## Glucosinolate hydrolysis products in autumn-harvested broccoli florets (Brassica oleracea var. italica)

Florets of the broccoli cultivar 'Calinaro' were harvested from field plots in early October. They were homogenised in water and incubated so that endogenous myrosinase could hydrolyse glucosinolates, and the breakdown products were extracted and analysed by GC-MS. Glucoraphanin, the main broccoli glucosinolate, yields either sulforaphane or, when specifier proteins intervene, sulforaphane nitrile (5-(methylsulfinyl)pentanenitrile).

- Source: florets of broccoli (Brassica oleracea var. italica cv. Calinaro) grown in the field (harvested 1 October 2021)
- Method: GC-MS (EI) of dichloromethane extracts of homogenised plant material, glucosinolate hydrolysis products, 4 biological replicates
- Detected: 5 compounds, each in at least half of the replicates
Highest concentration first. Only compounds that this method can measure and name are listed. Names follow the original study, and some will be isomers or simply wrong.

5-(Methylsulfinyl)pentanenitrile; Sulforaphane; 3-Hydroxypentenenitrile; 3-Butenenitrile; 4-(Methylsulfanyl)butanenitrile.

Sulforaphane nitrile ranks above sulforaphane itself, so much of the glucoraphanin in these florets was converted to the nitrile rather than to the isothiocyanate.